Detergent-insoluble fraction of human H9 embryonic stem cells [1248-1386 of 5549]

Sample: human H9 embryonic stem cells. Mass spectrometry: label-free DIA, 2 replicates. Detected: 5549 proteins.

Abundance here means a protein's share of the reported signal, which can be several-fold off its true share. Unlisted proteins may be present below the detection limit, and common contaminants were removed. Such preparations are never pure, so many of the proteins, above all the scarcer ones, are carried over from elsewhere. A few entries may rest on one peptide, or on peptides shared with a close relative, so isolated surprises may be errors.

1248. ATP8B1 – Phospholipid-transporting ATPase IC [O43520]; 90 ppm, annotated in: cell membrane and apical cell membrane
1249. CSTF3 – Cleavage stimulation factor subunit 3 [Q12996]; 90 ppm, annotated in: nucleus
1250. LCK – Tyrosine-protein kinase Lck [P06239]; 89 ppm, annotated in: cell membrane and cytoplasm
1251. TPRN – Taperin [Q4KMQ1]; 89 ppm, annotated in: cell projection and stereocilium
1252. GTF3C5 – General transcription factor 3C polypeptide 5 [Q9Y5Q8]; 89 ppm, annotated in: nucleus
1253. PRPF3 – U4/U6 small nuclear ribonucleoprotein Prp3 [O43395]; 89 ppm, annotated in: nucleus
1254. ARL6IP6 – ADP-ribosylation factor-like protein 6-interacting protein 6 [Q8N6S5]; 89 ppm, annotated in: nucleus
1255. ENSA – Alpha-endosulfine [O43768]; 89 ppm, annotated in: cytoplasm
1256. NCAPH – Condensin complex subunit 2 [Q15003]; 89 ppm, annotated in: nucleus and cytoplasm
1257. OAT – Ornithine aminotransferase, mitochondrial [P04181]; 89 ppm, annotated in: mitochondrion
1258. SMAD2 – Mothers against decapentaplegic homolog 2 [Q15796]; 89 ppm, annotated in: cytoplasm and nucleus
1259. GNB1 – Guanine nucleotide-binding protein G(I)/G(S)/G(T) subunit beta-1 [P62873]; 89 ppm
1260. UPF1 – Regulator of nonsense transcripts 1 [Q92900]; 88 ppm, annotated in: cytoplasm and p-body
1261. SNTB2 – Beta-2-syntrophin [Q13425]; 88 ppm, annotated in: membrane and cytoplasmic vesicle
1262. HIRA – Protein HIRA [P54198]; 88 ppm, annotated in: nucleus and pml body
1263. HUWE1 – E3 ubiquitin-protein ligase HUWE1 [Q7Z6Z7]; 88 ppm, annotated in: cytoplasm and nucleus
1264. SLC25A4 – ADP/ATP translocase 1 [P12235]; 88 ppm, annotated in: mitochondrion and membrane
1265. NFYC – Nuclear transcription factor Y subunit gamma [Q13952]; 88 ppm, annotated in: nucleus
1266. WDR33 – pre-mRNA 3' end processing protein WDR33 [Q9C0J8]; 88 ppm, annotated in: nucleus
1267. IWS1 – Protein IWS1 homolog [Q96ST2]; 88 ppm, annotated in: nucleus
1268. NAA10 – N-alpha-acetyltransferase 10 [P41227]; 88 ppm, annotated in: cytoplasm and nucleus
1269. SAMHD1 – Deoxynucleoside triphosphate triphosphohydrolase SAMHD1 [Q9Y3Z3]; 88 ppm, annotated in: nucleus and chromosome
1270. RALA – Ras-related protein Ral-A [P11233]; 88 ppm, annotated in: cell membrane and cleavage furrow
1271. RBM10 – RNA-binding protein 10 [P98175]; 88 ppm, annotated in: nucleus
1272. LSM14B – Protein LSM14 homolog B [Q9BX40]; 88 ppm, annotated in: cytoplasm and cytoplasmic ribonucleoprotein granule
1273. NSD1 – Histone-lysine N-methyltransferase, H3 lysine-36 specific [Q96L73]; 88 ppm, annotated in: nucleus and chromosome
1274. SCAF8 – SR-related and CTD-associated factor 8 [Q9UPN6]; 88 ppm, annotated in: nucleus
1275. FKBP2 – Peptidyl-prolyl cis-trans isomerase FKBP2 [P26885]; 87 ppm, annotated in: endoplasmic reticulum
1276. SRP68 – Signal recognition particle subunit SRP68 [Q9UHB9]; 87 ppm, annotated in: cytoplasm and nucleus
1277. RRP12 – RRP12-like protein [Q5JTH9]; 87 ppm, annotated in: nucleus and nucleolus
1278. SFSWAP – Splicing factor, suppressor of white-apricot homolog [Q12872]; 87 ppm, annotated in: nucleus
1279. FLOT1 – Flotillin-1 [O75955]; 87 ppm, annotated in: cell membrane and endosome
1280. CTSC – Dipeptidyl peptidase 1 [P53634]; 87 ppm, annotated in: lysosome
1281. GEMIN5 – Gem-associated protein 5 [Q8TEQ6]; 87 ppm, annotated in: nucleus and nucleoplasm
1282. SNRPB – Small nuclear ribonucleoprotein-associated proteins B and B' [P14678]; 87 ppm, annotated in: cytoplasm and cytosol
1283. PDF – Peptide deformylase, mitochondrial [Q9HBH1]; 87 ppm, annotated in: mitochondrion
1284. CDC73 – Parafibromin [Q6P1J9]; 87 ppm, annotated in: nucleus
1285. KIFC1 – Kinesin-like protein KIFC1 [Q9BW19]; 86 ppm, annotated in: nucleus and cytoplasm
1286. ST13 – Hsc70-interacting protein [P50502]; 86 ppm, annotated in: cytoplasm
1287. ZNF581 – Zinc finger protein 581 [Q9P0T4]; 86 ppm, annotated in: nucleus
1288. SLC1A5 – Neutral amino acid transporter B(0) [Q15758]; 86 ppm, annotated in: cell membrane and melanosome
1289. NUP160 – Nuclear pore complex protein Nup160 [Q12769]; 86 ppm, annotated in: nucleus and nuclear pore complex
1290. AARSD1 – Alanyl-tRNA editing protein Aarsd1 [Q9BTE6]; 86 ppm, annotated in: cytoplasm
1291. ZCCHC9 – Zinc finger CCHC domain-containing protein 9 [Q8N567]; 86 ppm, annotated in: nucleus and nucleolus
1292. FAM162A – Protein FAM162A [Q96A26]; 86 ppm, annotated in: mitochondrion
1293. MSH2 – DNA mismatch repair protein Msh2 [P43246]; 86 ppm, annotated in: nucleus and chromosome
1294. SLC7A3 – Cationic amino acid transporter 3 [Q8WY07]; 86 ppm, annotated in: cell membrane
1295. EDC4 – Enhancer of mRNA-decapping protein 4 [Q6P2E9]; 86 ppm, annotated in: cytoplasm and p-body
1296. MPST – 3-mercaptopyruvate sulfurtransferase [P25325]; 86 ppm, annotated in: cytoplasm and mitochondrion
1297. SMC2 – Structural maintenance of chromosomes protein 2 [O95347]; 85 ppm, annotated in: nucleus and cytoplasm
1298. NAMPT – Nicotinamide phosphoribosyltransferase [P43490]; 85 ppm, annotated in: nucleus and cytoplasm
1299. DNAJC11 – DnaJ homolog subfamily C member 11 [Q9NVH1]; 85 ppm, annotated in: mitochondrion
1300. SORBS2 – Sorbin and SH3 domain-containing protein 2 [O94875]; 85 ppm, annotated in: cytoplasm and perinuclear region
1301. TXNDC5 – Thioredoxin domain-containing protein 5 [Q8NBS9]; 85 ppm, annotated in: endoplasmic reticulum
1302. DHX8 – ATP-dependent RNA helicase DHX8 [Q14562]; 85 ppm, annotated in: nucleus
1303. DIDO1 – Death-inducer obliterator 1 [Q9BTC0]; 85 ppm, annotated in: cytoplasm and nucleus
1304. ARPC4 – Actin-related protein 2/3 complex subunit 4 [P59998]; 85 ppm, annotated in: cytoplasm and cytoskeleton
1305. SCML2 – Sex comb on midleg-like protein 2 [Q9UQR0]; 85 ppm, annotated in: nucleus
1306. DDX28 – Probable ATP-dependent RNA helicase DDX28 [Q9NUL7]; 85 ppm, annotated in: nucleus and mitochondrion
1307. MOV10 – Helicase MOV-10 [Q9HCE1]; 85 ppm, annotated in: cytoplasm and p-body
1308. GRWD1 – Glutamate-rich WD repeat-containing protein 1 [Q9BQ67]; 84 ppm, annotated in: nucleus and nucleolus
1309. MAP1LC3B2/MAP1LC3B – Microtubule-associated protein 1 light chain 3 beta 2 [A6NCE7]; 84 ppm, annotated in: cytoplasmic vesicle and autophagosome membrane
1310. DHCR7 – 7-dehydrocholesterol reductase [Q9UBM7]; 84 ppm, annotated in: endoplasmic reticulum
1311. RPL36A – Large ribosomal subunit protein eL42 [P83881]; 84 ppm, annotated in: cytoplasm
1312. DLGAP5 – Disks large-associated protein 5 [Q15398]; 84 ppm, annotated in: nucleus and cytoplasm
1313. RFC4 – Replication factor C subunit 4 [P35249]; 84 ppm, annotated in: nucleus
1314. CCDC59 – Thyroid transcription factor 1-associated protein 26 [Q9P031]; 84 ppm, annotated in: nucleus
1315. UGP2 – UTP--glucose-1-phosphate uridylyltransferase [Q16851]; 84 ppm, annotated in: cytoplasm
1316. CDC20 – Cell division cycle protein 20 homolog [Q12834]; 84 ppm, annotated in: cytoplasm and cytoskeleton
1317. MRPS22 – Small ribosomal subunit protein mS22 [P82650]; 84 ppm, annotated in: mitochondrion
1318. NDUFS7 – NADH dehydrogenase [ubiquinone] iron-sulfur protein 7, mitochondrial [O75251]; 83 ppm, annotated in: mitochondrion
1319. MRPL23 – Large ribosomal subunit protein uL23m [Q16540]; 83 ppm, annotated in: mitochondrion
1320. RBM19 – Probable RNA-binding protein 19 [Q9Y4C8]; 83 ppm, annotated in: nucleus and nucleolus
1321. CHLSN – Protein cholesin [Q9BRJ6]; 83 ppm, annotated in: secreted
1322. TOR1AIP1 – Torsin-1A-interacting protein 1 [Q5JTV8]; 83 ppm, annotated in: nucleus
1323. MECP2 – Methyl-CpG-binding protein 2 [P51608]; 83 ppm, annotated in: nucleus
1324. PRKRA – Interferon-inducible double-stranded RNA-dependent protein kinase activator A [O75569]; 83 ppm, annotated in: cytoplasm and perinuclear region
1325. ADNP2 – Activity-dependent neuroprotector homeobox protein 2 [Q6IQ32]; 83 ppm, annotated in: nucleus
1326. MRPS5 – Small ribosomal subunit protein uS5m [P82675]; 83 ppm, annotated in: mitochondrion
1327. RAI14 – Ankycorbin [Q9P0K7]; 83 ppm, annotated in: cytoplasm and cytoskeleton
1328. NKAP – NF-kappa-B-activating protein [Q8N5F7]; 83 ppm, annotated in: nucleus
1329. MYO1B – Unconventional myosin-Ib [O43795]; 82 ppm
1330. ISY1 – Pre-mRNA-splicing factor ISY1 homolog [Q9ULR0]; 82 ppm, annotated in: nucleus
1331. CACYBP – Calcyclin-binding protein [Q9HB71]; 82 ppm, annotated in: nucleus and cytoplasm
1332. RMDN3 – Regulator of microtubule dynamics protein 3 [Q96TC7]; 82 ppm, annotated in: mitochondrion and cytoplasm
1333. ZCCHC8 – Zinc finger CCHC domain-containing protein 8 [Q6NZY4]; 82 ppm, annotated in: nucleus and nucleoplasm
1334. NME2 – Nucleoside diphosphate kinase B [P22392]; 82 ppm, annotated in: cytoplasm and cell projection
1335. PLK1 – Serine/threonine-protein kinase PLK1 [P53350]; 82 ppm, annotated in: nucleus and chromosome
1336. TRPT1 – tRNA 2'-phosphotransferase 1 [Q86TN4]; 82 ppm
1337. MCM6 – DNA replication licensing factor MCM6 [Q14566]; 82 ppm, annotated in: nucleus and chromosome
1338. DDX39A – ATP-dependent RNA helicase DDX39A [O00148]; 82 ppm, annotated in: nucleus and cytoplasm
1339. TMA16 – Translation machinery-associated protein 16 [Q96EY4]; 82 ppm, annotated in: nucleus
1340. ATXN2L – Ataxin-2-like protein [Q8WWM7]; 81 ppm, annotated in: membrane and cytoplasm
1341. MYO1C – Unconventional myosin-Ic [O00159]; 81 ppm, annotated in: cytoplasm and nucleus
1342. CARHSP1 – Calcium-regulated heat-stable protein 1 [Q9Y2V2]; 81 ppm, annotated in: cytoplasm and p-body
1343. PLRG1 – Pleiotropic regulator 1 [O43660]; 81 ppm, annotated in: nucleus
1344. LAMTOR5 – Ragulator complex protein LAMTOR5 [O43504]; 81 ppm, annotated in: lysosome and cytoplasm
1345. MFN2 – Mitofusin-2 [O95140]; 81 ppm, annotated in: mitochondrion
1346. PSMC1 – 26S proteasome regulatory subunit 4 [P62191]; 81 ppm, annotated in: cytoplasm and nucleus
1347. JADE1 – Protein Jade-1 [Q6IE81]; 81 ppm, annotated in: nucleus and chromosome
1348. RSRC2 – Arginine/serine-rich coiled-coil protein 2 [Q7L4I2]; 80 ppm
1349. L3MBTL3 – Lethal(3)malignant brain tumor-like protein 3 [Q96JM7]; 80 ppm, annotated in: nucleus
1350. RNH1 – Ribonuclease inhibitor [P13489]; 80 ppm, annotated in: cytoplasm and nucleus
1351. TIMELESS – Protein timeless homolog [Q9UNS1]; 80 ppm, annotated in: nucleus and chromosome
1352. SPCS2 – Signal peptidase complex subunit 2 [Q15005]; 80 ppm, annotated in: endoplasmic reticulum
1353. MRM3 – rRNA methyltransferase 3, mitochondrial [Q9HC36]; 80 ppm, annotated in: mitochondrion
1354. IDH3A – Isocitrate dehydrogenase [NAD] subunit alpha, mitochondrial [P50213]; 80 ppm, annotated in: mitochondrion
1355. ATP6V0D1 – V-type proton ATPase subunit d 1 [P61421]; 80 ppm, annotated in: membrane and lysosome
1356. ADSL – Adenylosuccinate lyase [P30566]; 80 ppm
1357. DNAJC8 – DnaJ homolog subfamily C member 8 [O75937]; 80 ppm, annotated in: nucleus
1358. PSMD14 – 26S proteasome non-ATPase regulatory subunit 14 [O00487]; 80 ppm
1359. HLA-C – HLA class I histocompatibility antigen, C alpha chain [P10321]; 80 ppm, annotated in: cell membrane and endoplasmic reticulum
1360. SAMD1 – Sterile alpha motif domain-containing protein 1 [Q6SPF0]; 79 ppm, annotated in: nucleus and chromosome
1361. CHORDC1 – Cysteine and histidine-rich domain-containing protein 1 [Q9UHD1]; 79 ppm
1362. LUZP1 – Leucine zipper protein 1 [Q86V48]; 79 ppm, annotated in: cytoplasm and cytoskeleton
1363. UTF1 – Undifferentiated embryonic cell transcription factor 1 [Q5T230]; 79 ppm, annotated in: nucleus
1364. AHSA1 – Activator of 90 kDa heat shock protein ATPase homolog 1 [O95433]; 79 ppm, annotated in: cytoplasm and cytosol
1365. TALDO1 – Transaldolase [P37837]; 79 ppm, annotated in: nucleus and cytoplasm
1366. MRPL12 – Large ribosomal subunit protein bL12m [P52815]; 79 ppm, annotated in: mitochondrion
1367. TARBP2 – RISC-loading complex subunit TARBP2 [Q15633]; 79 ppm, annotated in: cytoplasm and perinuclear region
1368. RBM38 – RNA-binding protein 38 [Q9H0Z9]; 79 ppm, annotated in: cytoplasm and cytosol
1369. MAGED2 – Melanoma-associated antigen D2 [Q9UNF1]; 79 ppm
1370. HDLBP – Vigilin [Q00341]; 79 ppm, annotated in: cytoplasm and nucleus
1371. NIPBL – Nipped-B-like protein [Q6KC79]; 78 ppm, annotated in: nucleus and chromosome
1372. GCN1 – Stalled ribosome sensor GCN1 [Q92616]; 78 ppm, annotated in: cytoplasm
1373. PRP4K – Serine/threonine-protein kinase PRP4 homolog [Q13523]; 78 ppm, annotated in: nucleus and chromosome
1374. ARPC1B – Actin-related protein 2/3 complex subunit 1B [O15143]; 78 ppm, annotated in: cytoplasm and cytoskeleton
1375. IPO5 – Importin-5 [O00410]; 78 ppm, annotated in: cytoplasm and nucleus
1376. DENR – Density-regulated protein [O43583]; 78 ppm, annotated in: cytoplasm
1377. RNF138 – E3 ubiquitin-protein ligase RNF138 [Q8WVD3]; 78 ppm, annotated in: chromosome
1378. RPRD1B – Regulation of nuclear pre-mRNA domain-containing protein 1B [Q9NQG5]; 78 ppm, annotated in: nucleus
1379. JPH1 – Junctophilin-1 [Q9HDC5]; 78 ppm, annotated in: cell membrane and endoplasmic reticulum
1380. SIX4 – Homeobox protein SIX4 [Q9UIU6]; 78 ppm, annotated in: nucleus and cytoplasm
1381. MRPL47 – Large ribosomal subunit protein uL29m [Q9HD33]; 78 ppm, annotated in: mitochondrion
1382. EIF3F – Eukaryotic translation initiation factor 3 subunit F [O00303]; 78 ppm, annotated in: cytoplasm
1383. MRPL16 – Large ribosomal subunit protein uL16m [Q9NX20]; 78 ppm, annotated in: mitochondrion
1384. MYO6 – Unconventional myosin-VI [Q9UM54]; 78 ppm, annotated in: Golgi and nucleus
1385. PPM1B – Protein phosphatase 1B [O75688]; 78 ppm, annotated in: cytoplasm and cytosol
1386. NOSIP – Nitric oxide synthase-interacting protein [Q9Y314]; 78 ppm, annotated in: cytoplasm and nucleus